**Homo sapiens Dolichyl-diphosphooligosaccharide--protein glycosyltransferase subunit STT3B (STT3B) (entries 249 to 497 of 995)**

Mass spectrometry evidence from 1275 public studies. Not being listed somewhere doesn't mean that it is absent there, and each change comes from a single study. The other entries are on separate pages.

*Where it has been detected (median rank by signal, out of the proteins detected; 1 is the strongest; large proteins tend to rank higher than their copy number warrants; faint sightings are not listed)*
HFF cells infected with parasites (Toxoplasma gondii with Homo sapiens) | no. 1000 of 4000 (1 study)
GAMG cells | no. 1400 of 7000 (2 studies, 780 to 2000)
fibroblasts | no. 1200 of 5700 (6 studies, 680 to 2000)
acute myeloid leukemia cells | no. 1100 of 4300 (1 study)
monocyte-derived mature dendritic cells (Homo sapiens with Human alphaherpesvirus 2) | no. 1000 of 3900 (1 study)
pluripotent stem cells | no. 1200 of 5600 (1 study)
epithelium overlying fibroblastic foci | no. 830 of 2500 (1 study)
colon | no. 1100 of 4300 (6 studies, 840 to 1600)
organotypic epidermis | no. 1400 of 6700 (1 study)
amniotic fluid cells | no. 860 of 2700 (1 study)
MM.1S cells | no. 1200 of 5600 (8 studies, middle half 1100 to 1600)
HepG2 cells | no. 1300 of 6000 (20 studies, middle half 890 to 1500)
92-1 cells | no. 900 of 2900 (1 study)
KM12C cells | no. 1400 of 6800 (1 study)
OCI-AML2 cells | no. 1200 of 5200 (2 studies, 1000 to 1400)
Huh7 cells (Homo sapiens with SARS coronavirus) | no. 1300 of 6500 (1 study)
thoracic aorta | no. 1400 of 6800 (1 study)
meninges | no. 940 of 3100 (1 study)
primary hepatocytes | no. 1200 of 4900 (3 studies, 790 to 1200)
exocrine pancreas parenchyma | no. 840 of 2500 (1 study)
SK-HEP-1 cells | no. 1000 of 3600 (1 study)
breast tumor | no. 1100 of 4400 (6 studies, 580 to 2700)
iris | no. 890 of 2800 (1 study)
MOLM-13 cells | no. 1200 of 4800 (4 studies, 900 to 1300)
T2 cells | no. 1200 of 4700 (1 study)
hTERT RPE-1 cells | no. 1400 of 7100 (3 studies, 1400 to 2600)
CHP-212 cells | no. 750 of 1900 (1 study)
C3A cells | no. 1000 of 3400 (1 study)
dermal fibroblasts | no. 1300 of 5700 (9 studies, middle half 860 to 1500)
SW480 and SW620 cells | no. 1000 of 3700 (1 study)
podocytes | no. 890 of 2700 (2 studies, 810 to 960)
iPSC-derived neurons | no. 1400 of 6800 (6 studies, 600 to 2400)
iPSC-derived microglia | no. 1400 of 6500 (3 studies, 1100 to 1800)
CuFi-5 cells | no. 1100 of 3700 (1 study)
dermal microvascular endothelial cells | no. 1400 of 6700 (2 studies, 1200 to 1700)
HAP1 cells | no. 1500 of 7100 (11 studies, middle half 1300 to 1600)
BE(2)-C cells | no. 1500 of 7400 (1 study)
iPSC-derived cardiomyocytes | no. 1400 of 6000 (7 studies, 990 to 2500)
keratinocytes | no. 1100 of 4000 (5 studies, 1100 to 1700)
THP-1 cells | no. 1200 of 4800 (17 studies, middle half 1100 to 1800)
hepatocytes | no. 1000 of 3500 (7 studies, 620 to 1600)
DAOY cells | no. 1400 of 5900 (2 studies, 780 to 1900)
U251 cells | no. 1300 of 5400 (3 studies, 590 to 1900)
U937 cells | no. 1300 of 5400 (6 studies, 870 to 2000)
renal proximal tubular epithelial cells | no. 1500 of 7500 (1 study)
A549 cells (Homo sapiens with Influenza B virus) | no. 1300 of 5300 (1 study)
Huh7 cells (Homo sapiens with Zika virus) | no. 750 of 1800 (1 study)
low-grade serous ovarian cancer cells | no. 1000 of 3400 (1 study)
diffuse intrinsic pontine glioma cells | no. 900 of 2600 (1 study)
bone marrow mesenchymal stromal cells | no. 1200 of 4800 (2 studies, 720 to 1700)
N/TERT keratinocytes | no. 1200 of 4700 (1 study)
blood neutrophils | no. 1100 of 3800 (9 studies, middle half 940 to 1200)
leukemic stem/progenitor cells | no. 1600 of 7800 (1 study)
sonicate fluid | no. 940 of 2700 (1 study)
CD4+CCR6+ T cells | no. 1300 of 5000 (1 study)
A549 cells (Homo sapiens with Simian adenovirus Y25 with Severe acute respiratory syndrome coronavirus 2) | no. 1400 of 6400 (1 study)
HL-60 cells | no. 1300 of 5400 (5 studies, 570 to 2400)
hepatocyte-like cells | no. 1000 of 3300 (1 study)
cervical squamous cell carcinoma cells | no. 1400 of 6300 (1 study)
trophoblast stem cells | no. 1300 of 5200 (2 studies, 1100 to 1500)
UMRC-2 cells | no. 890 of 2400 (1 study)
MV4-11 cells | no. 1400 of 6300 (6 studies, 1000 to 1600)
HepAD38 cells | no. 1200 of 4400 (1 study)
adipocytes | no. 1100 of 3700 (2 studies)
renal proximal tubular epithelial cells (Homo sapiens with BK polyomavirus) | no. 1600 of 7500 (1 study)
HCCLM3 cells | no. 1400 of 5800 (1 study)
SNU-423 cells | no. 1500 of 6600 (1 study)
urothelial cells | no. 1600 of 7500 (1 study)
MelJuSo cells | no. 1300 of 5000 (2 studies, 1200 to 1400)
ovary | no. 1100 of 3600 (2 studies, 800 to 1400)
limbal epithelial stem cells | no. 1200 of 4100 (1 study)
cardiac organoids | no. 1300 of 5200 (2 studies, 560 to 2100)
gastric tumor tissue | no. 710 of 1500 (1 study)
astrocytes | no. 1200 of 4000 (3 studies, 490 to 1700)
HEL92.1.7 cells | no. 1400 of 5800 (1 study)
mobilized peripheral blood CD34+ cells | no. 1700 of 8300 (1 study)
CCRF-CEM cells | no. 1100 of 3600 (1 study)
DKFZ-BT66 cells | no. 1400 of 5700 (1 study)
D283 Med cells | no. 1800 of 9600 (1 study)
kidney organoids | no. 1200 of 3800 (2 studies, 880 to 1400)
1321N1 cells | no. 1900 of 11000 (1 study)
chorionic villi | no. 630 of 1100 (2 studies, 480 to 780)
endothelial cells | no. 1200 of 4300 (1 study)
thyroid | no. 850 of 2100 (2 studies, 460 to 1200)
Hep3B2.1-7 cells | no. 1500 of 6600 (1 study)
BLM cells | no. 1600 of 7700 (1 study)
myoblasts (Homo sapiens with Zika virus) | no. 1100 of 3300 (1 study)
SW1710 cells | no. 940 of 2500 (1 study)
VCaP cells | no. 1500 of 6300 (2 studies)
SU.86.86 cells | no. 1700 of 7900 (1 study)
U1 cells (Homo sapiens with Human immunodeficiency virus 1) | no. 1500 of 6400 (1 study)
MDA-MB-231-LM2 cells | no. 1400 of 5600 (1 study)
Huh7 cells (Homo sapiens with Poliovirus) | no. 800 of 1800 (1 study)
NCH82 cells | no. 960 of 2600 (1 study)
THP-1 cells (Homo sapiens with Mycobacterium marinum) | no. 1000 of 3100 (1 study)
hepatocyte spheroids | no. 1100 of 3200 (3 studies, 910 to 1400)
HSB-2 cells | no. 1100 of 3300 (1 study)
right atrial appendage | no. 1200 of 3900 (1 study)
pancreatic tumor epithelium | no. 1100 of 3200 (1 study)
KMS-34 cells | no. 1300 of 4700 (1 study)
KBM-7 cells | no. 1600 of 7500 (1 study)
synovial membrane | no. 1600 of 7000 (1 study)
cardiac fibroblasts | no. 1100 of 3200 (2 studies, 930 to 1200)
MCF-7 cells | no. 1300 of 4600 (29 studies, middle half 910 to 1700)
brain microvascular endothelial cells | no. 1300 of 4900 (5 studies, 790 to 1700)
induced neurons | no. 1500 of 5900 (5 studies, 820 to 2100)
AMO-1 cells | no. 1200 of 3900 (2 studies)
PNT1A cells | no. 1400 of 5300 (1 study)
HFF-1 cells (Homo sapiens with Human betaherpesvirus 5) | no. 1400 of 5100 (1 study)
NCI-H2030 cells | no. 1400 of 5600 (2 studies, 1000 to 1900)
SK-MEL-147 cells | no. 1700 of 8000 (1 study)
meibomian gland carcinoma cells | no. 1200 of 3800 (1 study)
MOLT-16 cells | no. 1100 of 3400 (1 study)
liver | no. 1300 of 4700 (21 studies, middle half 1200 to 1600)
LN-229 cells | no. 1000 of 2900 (1 study)
HCT116 cells | no. 1400 of 5400 (32 studies, middle half 1200 to 1800)
cytotrophoblast progenitor cells | no. 1000 of 2900 (1 study)
sputum | no. 990 of 2600 (1 study)
MDA-MB-231 cells | no. 1300 of 4700 (35 studies, middle half 1200 to 1600)
MEG-01 cells | no. 1700 of 7300 (2 studies, 1500 to 1800)
Purkinje cells | no. 1100 of 3400 (1 study)
pancreatic neuroendocrine neoplasm | no. 1600 of 7000 (1 study)
Panc-1 cells | no. 1600 of 6600 (5 studies, 490 to 2400)
skin fibroblasts | no. 1200 of 4100 (9 studies, middle half 1200 to 1500)
MCF10A cells | no. 1500 of 6000 (8 studies, middle half 1400 to 1600)
K562 cells | no. 1600 of 6500 (18 studies, middle half 1100 to 2500)
differentiated neural progenitor cells | no. 1500 of 5900 (1 study)
NALM-6 cells | no. 1800 of 8100 (1 study)
C-28/I2 cells | no. 1200 of 3800 (1 study)
medulloblastoma tumor | no. 1800 of 8300 (1 study)
pancreatic tumor | no. 1400 of 5100 (4 studies, 1200 to 1600)
QBI-293 cells | no. 1600 of 7000 (1 study)
internal thoracic artery endothelial cells | no. 1100 of 3000 (1 study)
induced pluripotent stem cells | no. 1600 of 7000 (20 studies, middle half 1200 to 2000)
LX-2 cells | no. 1700 of 7300 (2 studies, 1400 to 1900)
2-cell embryo | no. 1500 of 6100 (1 study)
vertebra bone marrow | no. 1500 of 5400 (1 study)
small airway | no. 1000 of 2600 (1 study)
AML cells | no. 1500 of 5800 (4 studies, 500 to 3200)
intestine | no. 920 of 2200 (1 study)
peripheral blood mononuclear cells | no. 1600 of 6100 (4 studies, 770 to 2300)
Tig120 fibroblasts | no. 1200 of 3500 (1 study)
MCF7 and T47D cells | no. 1700 of 7400 (1 study)
OECM-1 cells | no. 1600 of 6700 (1 study)
synovial fibroblasts | no. 1500 of 6000 (1 study)
skull bone marrow | no. 1300 of 4300 (1 study)
iPSC-derived myoblasts | no. 1500 of 5700 (1 study)
pancreatic β-like cell spheroids | no. 980 of 2400 (1 study)
H4 cells | no. 1400 of 5100 (1 study)
iPSC-derived macrophages | no. 1400 of 4500 (4 studies, 940 to 2400)
melanoma | no. 1700 of 7300 (3 studies, 1300 to 2300)
lung alveoli | no. 830 of 1700 (1 study)
trigeminal ganglion | no. 970 of 2300 (1 study)
germinal vesicle oocytes | no. 1600 of 6000 (1 study)
HUVEC-CS cells | no. 1600 of 5900 (1 study)
HEL cells | no. 1500 of 5500 (1 study)
bronchial epithelial cells | no. 1400 of 4600 (2 studies, 930 to 1800)
breast | no. 1600 of 5900 (3 studies, 1400 to 1600)
patient-derived glioblastoma cells | no. 1300 of 4100 (1 study)
brain organoids (Homo sapiens with Oropouche virus) | no. 1500 of 5200 (1 study)
ileum | no. 1200 of 3500 (1 study)
LNCaP cells | no. 1600 of 6100 (6 studies, 1100 to 1900)
platelets | no. 1200 of 3300 (6 studies, 880 to 2000)
embryonic stem cells | no. 1700 of 7100 (6 studies, 1200 to 2000)
OE19 cells | no. 1200 of 3200 (1 study)
jejunal enterocytes | no. 1600 of 6200 (1 study)
oral squamous cell carcinoma | no. 1400 of 4600 (1 study)
A1847 cells | no. 1400 of 4400 (1 study)
thyroid gland | no. 1300 of 4100 (2 studies, 1200 to 1400)
MDA-MB-468 cells | no. 1600 of 6200 (4 studies, 1300 to 1800)
giant cell tumor of bone cells | no. 1700 of 7000 (1 study)
epidermis | no. 980 of 2300 (3 studies, 980 to 1600)
MCF7-TR cells | no. 740 of 1300 (1 study)
SW620 cells | no. 1700 of 6500 (5 studies, 1500 to 1700)
LNCaP AI cells | no. 1700 of 6700 (1 study)
NCI-H1975 cells | no. 1500 of 5500 (2 studies, 1400 to 1700)
HFFF2 cells | no. 1700 of 6700 (1 study)
monocyte-derived mature dendritic cells | no. 1300 of 3900 (1 study)
BT-20 cells | no. 1600 of 6000 (2 studies)
RKO cells | no. 1500 of 5600 (8 studies, middle half 1200 to 1800)
choroid plexus organoids | no. 1600 of 6300 (1 study)
kidney | no. 1300 of 3900 (5 studies, 1100 to 2100)
urothelial cells (Homo sapiens with BK polyomavirus) | no. 1800 of 7500 (1 study)
HFF-1 cells | no. 1400 of 4700 (4 studies, 1300 to 2300)
lung | no. 1400 of 4700 (7 studies, 1000 to 1800)
A375 cells | no. 1600 of 6000 (13 studies, middle half 1300 to 2300)
HPNE cells | no. 1500 of 4900 (1 study)
prostate cancer organoids | no. 1800 of 7100 (1 study)
embryoid bodies | no. 1800 of 7200 (1 study)
jejunal mucosa | no. 1700 of 6400 (1 study)
JHOC-5 cells | no. 1700 of 6900 (2 studies, 700 to 2800)
KCNR cells | no. 2000 of 8700 (1 study)
cortical organoids | no. 1500 of 4900 (4 studies, 1100 to 3100)
neutrophils | no. 1200 of 3100 (4 studies, 800 to 2100)
THP-1 macrophages | no. 1500 of 4800 (8 studies, middle half 890 to 1800)
cerebral organoids | no. 1600 of 5700 (8 studies, middle half 1200 to 2400)
low-grade serous ovarian carcinoma cell lines | no. 1600 of 5500 (1 study)
Ewing sarcoma xenograft tumors (Homo sapiens with Mus musculus) | no. 1600 of 5600 (1 study)
adipose tissue mast cells | no. 1200 of 3000 (1 study)
myoblasts | no. 1200 of 3400 (1 study)
skin mast cells | no. 1200 of 2900 (1 study)
OVCAR-8 cells | no. 1700 of 6000 (3 studies, 1100 to 1800)
bronchial epithelial cells (Homo sapiens with Severe acute respiratory syndrome-related coronavirus) | no. 1600 of 5400 (1 study)
NCI-H838 cells | no. 1200 of 3100 (1 study)
Huh7 xenograft tumor (Homo sapiens with Mus musculus) | no. 1400 of 4400 (1 study)
HEK293 cells | no. 1700 of 6200 (42 studies, middle half 1300 to 2100)
SH-SY5Y cells | no. 1900 of 7500 (13 studies, middle half 1500 to 2300)
A375R cells | no. 1600 of 5600 (1 study)
skin tumor | no. 1700 of 6500 (1 study)
glomerulus | no. 1200 of 2900 (2 studies, 950 to 1400)
intestinal epithelial cell monolayers | no. 1600 of 5500 (1 study)
cancer-associated fibroblasts | no. 1800 of 6700 (2 studies, 1100 to 2500)
CHLA-266 cells | no. 1100 of 2700 (1 study)
Huh1 cells | no. 1700 of 5900 (2 studies, 1200 to 2100)
P12-ICHIKAWA cells | no. 1300 of 3300 (1 study)
SCC-25 cells | no. 1200 of 3300 (1 study)
colon submucosa/wall | no. 1200 of 3000 (1 study)
KGN cells | no. 1400 of 4100 (3 studies, 1300 to 1600)
skeletal muscle | no. 1200 of 3200 (7 studies, 660 to 1700)
HepaRG cells | no. 1100 of 2400 (1 study)
T cells | no. 1400 of 4200 (6 studies, 730 to 1500)
T47D cells | no. 1500 of 4700 (6 studies, 770 to 2400)
Mast97 cells | no. 2000 of 8700 (1 study)
DLD-1 cells | no. 1400 of 3800 (9 studies, middle half 1000 to 1500)
pelvis bone marrow | no. 1600 of 5500 (1 study)
MOLT-4 cells | no. 1600 of 5600 (2 studies, 1300 to 2000)
U2OS cells | no. 1500 of 4800 (20 studies, middle half 1100 to 1800)
MDA-MB-415 cells | no. 1400 of 4000 (1 study)
foreskin fibroblasts | no. 1200 of 3000 (3 studies, 1200 to 1600)
BJ-5ta cells | no. 1800 of 6400 (1 study)
muscle-tendon tissue | no. 1200 of 3000 (1 study)
H460 cells | no. 1500 of 4800 (2 studies, 1300 to 1800)
MEL202 R625G-DEG cells | no. 2000 of 7900 (1 study)
heart | no. 1400 of 4200 (3 studies, 1300 to 1700)
medulloblastoma | no. 2000 of 7700 (2 studies, 1800 to 2100)
H226 cells | no. 1200 of 3100 (1 study)
A549 cells (Homo sapiens with Severe acute respiratory syndrome coronavirus 2) | no. 1400 of 4100 (4 studies, 510 to 1700)
Caco-2 cells (Homo sapiens with Severe acute respiratory syndrome coronavirus 2) | no. 1600 of 5100 (4 studies, 1200 to 2300)
iPSC-derived cortical neurons | no. 1700 of 5500 (2 studies, 1300 to 2000)
trophectoderm stem cells | no. 1200 of 3000 (1 study)
DKFZ-BT40 cells | no. 1700 of 5600 (1 study)
endometrial stromal cells | no. 800 of 1300 (1 study)
OCI-AML3 cells | no. 1500 of 4300 (3 studies, 1100 to 1800)
HPAF-II cells | no. 1200 of 2700 (3 studies, 1200 to 1300)
HT-29 cells | no. 1900 of 7100 (6 studies, 530 to 3100)
T-REx-293 cells | no. 1900 of 7100 (2 studies, 1700 to 2100)
fibroblasts (Homo sapiens with human cytomegalovirus) | no. 1800 of 6600 (1 study)
lymphoblastoid cells | no. 1400 of 3600 (2 studies, 1200 to 1600)
NLF cells | no. 1400 of 3600 (1 study)